Title: DSP – Desmoplakin, Homo sapiens [P15924] (entries 1 to 290 of 1161)

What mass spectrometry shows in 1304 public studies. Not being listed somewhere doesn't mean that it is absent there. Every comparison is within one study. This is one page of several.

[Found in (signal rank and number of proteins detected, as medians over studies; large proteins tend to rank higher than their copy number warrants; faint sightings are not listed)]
* organotypic epidermis  no. 3 of 6700 (1 study)
* embryoid bodies  no. 4 of 7200 (1 study)
* NCI-H1568 cells  no. 6 of 7200 (1 study)
* small airway  no. 4 of 2600 (1 study)
* MCF7 and T47D cells  no. 8 of 7400 (1 study)
* SNU-C5 cells (Homo sapiens with Escherichia coli)  no. 9 of 9100 (1 study)
* alveoli  no. 4 of 1400 (1 study)
* SNU-C5 cells  no. 10 of 8000 (1 study)
* honeycomb cyst airway  no. 8 of 3500 (1 study)
* cervix  no. 3 of 460 (1 study)
* luminal progenitor cells  no. 11 of 5800 (1 study)
* N/TERT-1 keratinocytes  no. 14 of 6900 (1 study)
* epithelium overlying fibroblastic foci  no. 9 of 2500 (1 study)
* epidermis  no. 7 of 1400 (6 studies, 6 to 20)
* bronchial epithelial cells (Homo sapiens with Severe acute respiratory syndrome-related coronavirus)  no. 15 of 5400 (1 study)
* bronchial epithelial cells (Homo sapiens with Severe acute respiratory syndrome coronavirus 2)  no. 16 of 5400 (1 study)
* GP2d cells  no. 20 of 6200 (1 study)
* craniopharyngioma  no. 16 of 3600 (1 study)
* head and neck squamous cell carcinoma tumor  no. 27 of 9200 (1 study)
* exocrine pancreas parenchyma  no. 14 of 2500 (1 study)
* uterine fluid  no. 15 of 2400 (1 study)
* pancreatic stroma  no. 14 of 2000 (1 study)
* esophagus  no. 16 of 2800 (6 studies, 4 to 150)
* skin epidermis  no. 5 of 240 (1 study)
* osteoblasts  no. 28 of 7100 (1 study)
* endometrial organoids  no. 12 of 1100 (1 study)
* Hep3B2.1-7 cells  no. 31 of 6600 (1 study)
* tumor  no. 32 of 6200 (1 study)
* Caco-2 cells (Homo sapiens with Severe acute respiratory syndrome coronavirus 2)  no. 29 of 5100 (4 studies, 19 to 77)
* epidermis of skin equivalent  no. 25 of 3700 (1 study)
* MDA-MB-468 cells  no. 31 of 5600 (5 studies, 6 to 280)
* LS1034 cells  no. 37 of 7900 (1 study)
* hair shaft  no. 9 of 440 (3 studies, 7 to 23)
* HBLAK cells  no. 22 of 2400 (1 study)
* gastric tumor stroma  no. 19 of 1500 (1 study)
* KYSE-270 cells  no. 45 of 8300 (1 study)
* RERF-LC-KJ cells  no. 29 of 3300 (1 study)
* LM2 cells  no. 45 of 7400 (1 study)
* OKF6/TERT1 cells  no. 34 of 4100 (1 study)
* skin  no. 22 of 1800 (16 studies, middle half 13 to 66)
* stratum corneum  no. 23 of 1800 (2 studies, 7 to 39)
* LS180 cells  no. 57 of 11000 (1 study)
* pancreatic duct-like organoids  no. 40 of 5200 (2 studies, 29 to 51)
* esophageal epithelium  no. 28 of 2500 (1 study)
* urothelial tumoroids  no. 35 of 3800 (1 study)
* outer foreskin  no. 14 of 600 (1 study)
* enteroids  no. 47 of 6300 (1 study)
* HBEC3-KT cells  no. 41 of 4600 (1 study)
* skin organoid epidermis  no. 51 of 7100 (1 study)
* left atrial appendage  no. 29 of 2200 (1 study)
* NCM460 cells  no. 23 of 1300 (1 study)
* inner foreskin  no. 16 of 580 (1 study)
* mammary xenograft tumor (Homo sapiens with Mus musculus)  no. 60 of 8100 (1 study)
* BxPC-3 cells  no. 39 of 3300 (3 studies, 39 to 140)
* nasal mucosa  no. 43 of 4000 (1 study)
* intestinal epithelial cell monolayers  no. 51 of 5500 (1 study)
* maternal-fetal contact region  no. 24 of 1200 (1 study)
* breast lobules  no. 22 of 900 (1 study)
* gingiva  no. 28 of 1400 (1 study)
* N/TERT keratinocytes  no. 51 of 4700 (1 study)
* bronchial epithelial cells  no. 46 of 3600 (2 studies, 13 to 79)
* oral squamous cell carcinoma tissue  no. 33 of 1700 (1 study)
* glomerulus  no. 38 of 1600 (6 studies, 13 to 200)
* fingerprint skin  no. 7 of 57 (1 study)
* gastric tumor tissue  no. 36 of 1500 (1 study)
* pancreatic neuroendocrine neoplasm  no. 80 of 7000 (1 study)
* TT cells  no. 89 of 8100 (1 study)
* epidermal keratinocytes  no. 55 of 2900 (3 studies, 11 to 150)
* kidney tubular epithelial cells  no. 98 of 9200 (1 study)
* LNCaP AI cells  no. 87 of 6700 (1 study)
* A549-hACE2 cells  no. 88 of 6700 (1 study)
* Panc 10.05 cells  no. 80 of 5500 (1 study)
* MKN45 cells  no. 54 of 2400 (1 study)
* naive pluripotent stem cells  no. 73 of 4300 (1 study)
* cancer cell lines  no. 92 of 6600 (1 study)
* VM-Cub-1 cells  no. 56 of 2400 (1 study)
* ovarian carcinoma  no. 76 of 4400 (1 study)
* Caco-2 cells  no. 79 of 4500 (7 studies, 20 to 960)
* ABC-1 cells  no. 69 of 3300 (1 study)
* transplanted colon organoids  no. 84 of 4700 (1 study)
* colon goblet cells  no. 100 of 6800 (1 study)
* A549-hACE2 cells (Homo sapiens with Severe acute respiratory syndrome coronavirus 2)  no. 100 of 6700 (1 study)
* gastric cancer cell lines  no. 110 of 7500 (1 study)
* HCCLM3 cells  no. 100 of 5800 (1 study)
* Huh7 cells (Homo sapiens with Severe acute respiratory syndrome coronavirus 2)  no. 100 of 5900 (2 studies, 11 to 190)
* low-grade serous ovarian carcinoma cell lines  no. 99 of 5500 (1 study)
* SKOV3-IP1 cells  no. 110 of 6300 (1 study)
* A549 cells (Homo sapiens with Simian adenovirus Y25 with Severe acute respiratory syndrome coronavirus 2)  no. 110 of 6400 (1 study)
* meibomian gland carcinoma cells  no. 86 of 3800 (1 study)
* placental villi  no. 82 of 3200 (1 study)
* nasal epithelium ALI culture (Homo sapiens with Severe acute respiratory syndrome coronavirus 2)  no. 95 of 4300 (1 study)
* embryo  no. 50 of 1200 (1 study)
* nasal epithelium ALI culture  no. 95 of 4300 (1 study)
* placental villi (Homo sapiens with Zika virus)  no. 83 of 3200 (1 study)
* iPSC-derived cardioids  no. 100 of 4600 (1 study)
* placenta barrier model  no. 130 of 7000 (1 study)
* right atrial appendage  no. 96 of 3900 (1 study)
* HaCaT cells  no. 71 of 2100 (9 studies, middle half 48 to 290)
* skin-derived mast cells  no. 100 of 4100 (1 study)
* mammary epithelial and breast cancer cell lines  no. 100 of 4300 (1 study)
* pancreatic tumor epithelium  no. 92 of 3200 (1 study)
* heart left ventricle  no. 92 of 3100 (5 studies, 34 to 220)
* HFFF-TERT fibroblasts (Homo sapiens with Human betaherpesvirus 5)  no. 130 of 6200 (1 study)
* 293T cells (Homo sapiens with Severe acute respiratory syndrome coronavirus 2)  no. 140 of 7600 (1 study)
* oral squamous cell carcinoma  no. 120 of 4600 (1 study)
* B cells  no. 77 of 2000 (1 study)
* MDA-MB-231-LM2 cells  no. 130 of 5600 (1 study)
* iPSC-derived retinal pigment epithelium  no. 150 of 7600 (1 study)
* SNU-423 cells  no. 150 of 6600 (1 study)
* iris  no. 95 of 2800 (1 study)
* Huh7 cells (Homo sapiens with SARS coronavirus)  no. 150 of 6500 (1 study)
* iPSC-derived cardiac cells  no. 150 of 6800 (1 study)
* SCaBER cells  no. 150 of 5400 (1 study)
* HepAD38 cells  no. 130 of 4400 (1 study)
* AGS cells  no. 150 of 5300 (3 studies, 30 to 560)
* D283 Med cells  no. 200 of 9600 (1 study)
* amnion  no. 94 of 2100 (1 study)
* SW480 and SW620 cells  no. 130 of 3700 (1 study)
* H292 cells  no. 86 of 1700 (1 study)
* SCC13 cells  no. 140 of 4400 (1 study)
* retinal pigment epithelium  no. 180 of 7100 (1 study)
* liver spheroids  no. 130 of 3700 (2 studies)
* Huh7 cells (Homo sapiens with MERS coronavirus)  no. 180 of 6900 (1 study)
* skin dermal-epidermal junction  no. 66 of 920 (1 study)
* CHME3 cells  no. 130 of 3800 (1 study)
* inner annulus fibrosus  no. 68 of 970 (1 study)
* low-grade serous ovarian cancer cells  no. 130 of 3400 (1 study)
* AsPC-1 cells  no. 140 of 4000 (3 studies, 120 to 420)
* BT-549 cells  no. 190 of 7000 (3 studies, 160 to 1200)
* A1847 cells  no. 150 of 4400 (1 study)
* HPDE cells  no. 120 of 2500 (1 study)
* Purkinje cells  no. 130 of 3400 (1 study)
* sweat  no. 71 of 920 (2 studies, 67 to 75)
* metastatic pancreatic ductal adenocarcinoma tumor  no. 200 of 7000 (1 study)
* arterial media  no. 62 of 670 (1 study)
* colorectal adenoma  no. 170 of 5200 (2 studies, 110 to 240)
* ventricular zone  no. 120 of 2600 (1 study)
* ileum  no. 140 of 3500 (1 study)
* breast tumor  no. 150 of 3700 (8 studies, middle half 110 to 270)
* ACH-3P cells  no. 120 of 2600 (1 study)
* ileal surface epithelium  no. 81 of 1100 (1 study)
* myoblasts (Homo sapiens with Zika virus)  no. 140 of 3300 (1 study)
* ovarian tumor  no. 220 of 7300 (3 studies, 120 to 890)
* BeWo b30 cells  no. 160 of 4000 (1 study)
* proximal colon  no. 100 of 1600 (1 study)
* pancreatic ductal adenocarcinoma cells  no. 100 of 1400 (1 study)
* myoblasts  no. 160 of 3400 (1 study)
* metastatic tumor  no. 120 of 2100 (1 study)
* A431/CCKBR cells  no. 160 of 3500 (1 study)
* distal colon  no. 110 of 1600 (1 study)
* cervical squamous cell carcinoma cells  no. 220 of 6300 (1 study)
* SW1990 cells  no. 240 of 7000 (1 study)
* urothelial tumor cells  no. 180 of 3700 (1 study)
* fibroblastic foci  no. 130 of 2000 (2 studies, 31 to 230)
* colon mucosa  no. 180 of 3700 (4 studies, 77 to 710)
* MCF10A cells  no. 170 of 3400 (11 studies, middle half 100 to 320)
* terminal ileum  no. 110 of 1500 (1 study)
* colon organoids  no. 170 of 3300 (3 studies, 91 to 230)
* SW48 cells  no. 170 of 3400 (1 study)
* SU.86.86 cells  no. 260 of 7900 (1 study)
* ascending colon  no. 140 of 2300 (1 study)
* pancreatic β-like cell spheroids  no. 150 of 2400 (1 study)
* MCF7-TR cells  no. 110 of 1300 (1 study)
* saliva (microbial community with Homo sapiens)  no. 110 of 1200 (2 studies, 78 to 140)
* melanoma  no. 240 of 6100 (2 studies, 32 to 460)
* BPH1 cells  no. 120 of 1600 (1 study)
* SUIT-2.028 cells  no. 140 of 1700 (1 study)
* lens capsule  no. 84 of 680 (2 studies, 21 to 150)
* HPAF-II cells  no. 170 of 2700 (3 studies, 140 to 230)
* HK-2 cells (Homo sapiens with Severe acute respiratory syndrome coronavirus 2)  no. 220 of 4300 (1 study)
* buccal epithelial cells  no. 69 of 440 (1 study)
* meningioma  no. 110 of 1100 (3 studies, 13 to 210)
* gingival crevicular fluid (Homo sapiens with microbial community)  no. 170 of 2500 (1 study)
* gastric tumor tissue immune cells  no. 140 of 1600 (1 study)
* air-liquid interface bronchial epithelial cultures (Homo sapiens with Rhinovirus C)  no. 150 of 1900 (1 study)
* skin tumor  no. 210 of 3500 (2 studies, 160 to 250)
* dermis  no. 170 of 2300 (3 studies, 95 to 320)
* cultured breast cell line  no. 290 of 6900 (1 study)
* BT12 cells  no. 170 of 2400 (1 study)
* MKN cells  no. 170 of 2200 (1 study)
* lentoid bodies  no. 330 of 8700 (1 study)
* kidney tubulointerstitium  no. 300 of 6800 (1 study)
* prostate cancer organoids  no. 300 of 7100 (1 study)
* pancreatic stellate cells  no. 190 of 2600 (2 studies, 120 to 260)
* left ventricle  no. 260 of 5000 (5 studies, 69 to 850)
* SK-OV-3 cells  no. 230 of 3900 (5 studies, 190 to 1000)
* myocardium  no. 200 of 2800 (1 study)
* intestinal organoid monolayers (Homo sapiens with microbial community)  no. 300 of 6300 (1 study)
* right atrium  no. 270 of 5200 (2 studies, 57 to 490)
* outer annulus fibrosus  no. 150 of 1500 (1 study)
* BT-474 cells  no. 300 of 5800 (4 studies, 15 to 1600)
* 3D intestinal model (Homo sapiens with Entamoeba histolytica)  no. 140 of 1200 (1 study)
* prostate tumor orthograft (Homo sapiens with Mus musculus)  no. 220 of 3000 (1 study)
* tonsil  no. 280 of 5000 (1 study)
* stem cell-derived cardiomyocyte aggregates  no. 250 of 4000 (1 study)
* SCC-25 cells  no. 230 of 3300 (1 study)
* pleura  no. 300 of 5500 (1 study)
* breast milk  no. 88 of 460 (1 study)
* thyroid  no. 180 of 1900 (2 studies, 140 to 220)
* NCI-H292 cells  no. 190 of 2000 (1 study)
* limbal epithelial stem cells  no. 270 of 4100 (1 study)
* LM3 cells  no. 300 of 5300 (1 study)
* iPSC-derived astrocytes (Homo sapiens with JC polyomavirus)  no. 370 of 7600 (1 study)
* keratinocytes  no. 270 of 4100 (6 studies, 18 to 630)
* SW1463 cells  no. 400 of 8600 (1 study)
* HGEK-16 gingival keratinocytes  no. 240 of 3100 (1 study)
* Calu-3 cells (Homo sapiens with Severe acute respiratory syndrome coronavirus 2)  no. 370 of 7400 (4 studies, 13 to 1200)
* SQ20B cells  no. 250 of 3200 (1 study)
* JSQ-3 cells  no. 250 of 3300 (1 study)
* SW620 cells  no. 310 of 5000 (6 studies, 89 to 780)
* DLD-1 cells  no. 270 of 3800 (9 studies, middle half 190 to 580)
* vagina (microbial community with Homo sapiens)  no. 100 of 520 (1 study)
* exocrine pancreas  no. 340 of 5800 (2 studies, 220 to 460)
* MCF7 cells  no. 290 of 4200 (35 studies, middle half 120 to 710)
* saliva  no. 100 of 520 (11 studies, middle half 68 to 220)
* kidney cortex  no. 250 of 3100 (3 studies, 80 to 1800)
* NIH:OVCAR-3 cells  no. 320 of 4900 (1 study)
* interventricular septum  no. 340 of 5400 (1 study)
* colorectal cancer organoids  no. 310 of 4600 (4 studies, 6 to 420)
* iPSC-derived podocytes  no. 280 of 3400 (1 study)
* small intestine epithelium  no. 140 of 890 (1 study)
* bone marrow mesenchymal stem cells  no. 360 of 5500 (2 studies, 350 to 360)
* mesenchymal stem cells  no. 340 of 4800 (4 studies, 80 to 1400)
* iPSC-derived cardiomyocytes  no. 330 of 4600 (8 studies, middle half 140 to 590)
* C3A cells  no. 290 of 3400 (1 study)
* OECM-1 cells  no. 410 of 6700 (1 study)
* HGEK-16 gingival keratinocytes (Homo sapiens with Aggregatibacter aphrophilus with Aggregatibacter actinomycetemcomitans)  no. 290 of 3300 (1 study)
* heart  no. 250 of 2400 (6 studies, 53 to 710)
* kidney tubules  no. 360 of 5000 (1 study)
* breast cell lines  no. 250 of 2300 (1 study)
* pericytes (Homo sapiens with Human immunodeficiency virus 1 with Severe acute respiratory syndrome coronavirus 2)  no. 420 of 6500 (1 study)
* pancreatic ductal adenocarcinoma xenograft (Homo sapiens with Mus musculus)  no. 280 of 2800 (1 study)
* VL-17A cells  no. 410 of 6100 (1 study)
* PL45 cells  no. 260 of 2500 (1 study)
* colon  no. 350 of 4300 (8 studies, middle half 270 to 460)
* Patu-T cells  no. 280 of 2800 (1 study)
* mesangial cells  no. 440 of 6800 (1 study)
* proximal tubular epithelial cells  no. 430 of 6400 (1 study)
* stem cell-derived cerebral organoids  no. 410 of 5600 (1 study)
* RPMI 8226 cells  no. 310 of 3200 (2 studies, 240 to 380)
* SCC61 cells  no. 320 of 3300 (1 study)
* hESC-derived organoids  no. 470 of 7200 (1 study)
* wound fluid  no. 160 of 750 (1 study)
* OE33 cells  no. 380 of 4600 (2 studies, 200 to 560)
* H4 neuroglioma cells  no. 330 of 3500 (1 study)
* HGEK-16 gingival keratinocytes (Homo sapiens with Aggregatibacter aphrophilus)  no. 330 of 3300 (1 study)
* gingival crevicular fluid  no. 170 of 880 (1 study)
* exhaled breath condensate (Homo sapiens with Mycobacterium tuberculosis)  no. 90 of 240 (1 study)
* cortical neurons  no. 270 of 2200 (1 study)
* pancreatic tumor stroma  no. 260 of 1900 (1 study)
* NUGC-4 cells  no. 280 of 2300 (1 study)
* aqueous humor  no. 170 of 780 (5 studies, 56 to 360)
* A549 cells (Homo sapiens with Severe acute respiratory syndrome coronavirus 2)  no. 380 of 4100 (4 studies, 190 to 1200)
* cultured cancer cells  no. 550 of 8300 (1 study)
* LS174T cells  no. 410 of 4700 (2 studies, 120 to 710)
* BJ-5ta cells  no. 480 of 6400 (1 study)
* OVCAR-3 cells  no. 520 of 7300 (3 studies, 220 to 1400)
* brain parenchyma  no. 150 of 570 (1 study)
* intermediate monocytes  no. 400 of 4100 (1 study)
* granulosa cells  no. 400 of 4000 (4 studies, 210 to 1000)
* HPAC cells  no. 320 of 2400 (3 studies, 170 to 660)
* Calu-3 cells  no. 550 of 7400 (2 studies, 31 to 1100)
* cerebral arteries  no. 130 of 430 (1 study)
* iPSC-derived midbrain progenitor cells  no. 530 of 6700 (1 study)
* stool  no. 130 of 370 (1 study)
* A-498 cells  no. 570 of 7400 (1 study)
* brain capillary  no. 130 of 390 (1 study)
* pancreatic tumor  no. 480 of 5100 (4 studies, 160 to 530)
* breast  no. 350 of 2600 (5 studies, 94 to 1300)
* Capan-2 cells  no. 340 of 2400 (3 studies, 290 to 870)
* dental plaque (microbial community with Homo sapiens)  no. 340 of 2500 (1 study)
* feces  no. 170 of 610 (1 study)
* skeletal muscle fibers  no. 320 of 2200 (7 studies, 74 to 860)
* bone marrow stromal stem cells  no. 420 of 3700 (1 study)
* lymph node  no. 310 of 2000 (1 study)
* T47D cells  no. 460 of 4300 (8 studies, middle half 28 to 1000)
* A549 cells  no. 560 of 6200 (29 studies, middle half 180 to 1300)
* KURAMOCHI cells  no. 510 of 5100 (1 study)
* Ishikawa cells  no. 520 of 5400 (2 studies, 96 to 950)
* HSC-6 cells  no. 410 of 3200 (1 study)
* cortical plate  no. 370 of 2600 (1 study)
* mammary gland  no. 220 of 950 (1 study)
* pericytes (Homo sapiens with Severe acute respiratory syndrome coronavirus 2)  no. 580 of 6500 (1 study)
* pericytes  no. 590 of 6500 (1 study)
* ARPE-19 cells  no. 600 of 6600 (2 studies, 59 to 1100)
* HGEK-16 gingival keratinocytes (Homo sapiens with Aggregatibacter actinomycetemcomitans)  no. 420 of 3300 (1 study)
* NCI-H838 cells  no. 410 of 3100 (1 study)
* K029A cells  no. 600 of 6600 (1 study)
* mature scar  no. 280 of 1400 (1 study)
* hepatocytes  no. 440 of 3500 (7 studies, 260 to 1400)